**REG4, Regenerating islet-derived protein 4 in Homo sapiens**

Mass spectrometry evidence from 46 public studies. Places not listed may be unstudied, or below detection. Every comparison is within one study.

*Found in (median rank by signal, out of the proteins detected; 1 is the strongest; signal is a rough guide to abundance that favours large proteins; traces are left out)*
• transplanted colon organoids — no. 190 of 4700 (1 study)
• ileum — no. 350 of 3500 (1 study)
• terminal ileum — no. 250 of 1500 (1 study)
• rectal cancer — no. 490 of 4000 (1 study)
• jejunal mucosa — no. 1000 of 6400 (1 study)
• colon organoids — no. 1200 of 7500 (1 study)
• ileal surface epithelium — no. 470 of 1100 (1 study)
• pancreatic ductal adenocarcinoma xenograft (Homo sapiens with Mus musculus) — no. 830 of 2800 (1 study)
• KM12 cells — no. 1300 of 6700 (1 study)
• choroid plexus organoids — no. 1300 of 6300 (1 study)
• duodenum — no. 670 of 1300 (2 studies, 580 to 760)
• LS180 cells — no. 2200 of 11000 (1 study)
• jejunal enterocytes — no. 1700 of 6200 (1 study)
• colorectal adenoma — no. 1600 of 5200 (2 studies, 660 to 2600)
• esophagus — no. 1700 of 4600 (2 studies, 1400 to 1900)
• metastatic pancreatic ductal adenocarcinoma tumor — no. 2200 of 7000 (1 study)
• colorectal tumor — no. 1900 of 5100 (4 studies, 850 to 2600)
• colon — no. 1800 of 4400 (5 studies, 990 to 2800)
• KM12L4a cells — no. 2000 of 5600 (1 study)
• colon mucosa — no. 2000 of 4200 (3 studies, 1100 to 2100)
• intestine — no. 1600 of 2600 (1 study)
• ascending colon — no. 1500 of 2300 (1 study)
• KM12C cells — no. 2700 of 6800 (1 study)
• colon goblet cells — no. 3000 of 6800 (1 study)
• intestinal organoid monolayers (Homo sapiens with microbial community) — no. 3700 of 6300 (1 study)
• KM12SM cells — no. 4300 of 6700 (1 study)
• HT-29 cells — no. 4500 of 6600 (2 studies, 2300 to 6700)

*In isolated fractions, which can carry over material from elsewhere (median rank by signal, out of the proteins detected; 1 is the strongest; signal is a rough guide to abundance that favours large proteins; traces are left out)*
• COLO 205 cells, culture medium — no. 4 of 2200 (1 study)
• colorectal cancer organoids, culture medium — no. 10 of 3700 (1 study)
• KM12L4a cells, culture medium — no. 41 of 2700 (1 study)
• HT-29 cells, culture medium — no. 43 of 2200 (1 study)
• AsPC-1 cells, culture medium — no. 130 of 1300 (1 study)
• Caco-2 cells, culture medium — no. 230 of 2200 (1 study)
• LoVo cells, culture medium — no. 300 of 2100 (1 study)
• amniotic fluid, extracellular vesicles — no. 810 of 4100 (2 studies, 690 to 930)

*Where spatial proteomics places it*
• nucleus (UniProt gives secreted) — NCI-H727 cells

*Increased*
• ascending colon biopsies from pediatric patients | Crohn's disease affected area vs control | 2.1-fold (n=32)
• ascending colon biopsies from pediatric patients | ulcerative colitis affected area vs control | 2.1-fold (n=30)
• colon mucosa from surgical resections of humans | inflamed Crohn's disease vs non-IBD control | 5.3-fold (n=8)
• differentiated epithelial cells of human colon organoids grown in vitro vs stem cells of human colon organoids grown in vitro | differentiated cells vs stem cells | 2.7-fold (n=3)
• goblet cells of human colon organoids grown in vitro vs stem cells of human colon organoids grown in vitro | goblet cells vs stem cells | 4.2-fold (n=3)
• human colorectal cancer patient-derived organoid cells | IKKα knockout vs wild type | quantified only in IKKα knockout (n=3)
• microdissected parenchymal regions of pancreas from pancreatic ductal adenocarcinoma patients | neoplastic parenchyma vs histologically healthy acinar parenchyma | 2.9-fold (n=9)
• human jejunal enteroids derived from adult stem cells | basal-out suspension culture vs Matrigel culture, both in differentiation medium for 6 days | 25-fold (n=4)
• laser-microdissected cells from formalin-fixed prostate tissue of a patient with signet ring cell carcinoma | signet ring carcinoma cells vs non-cancerous epithelial cells | 8.6-fold (n=3)

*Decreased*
• extracellular vesicles isolated from human amniotic fluid | term vs second trimester gestation | quantified only in Second trimester (n=6)

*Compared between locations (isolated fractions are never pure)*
• Homo sapiens | ductal organoids vs exocrine tissue | quantified only in Ductal organoids (n=2)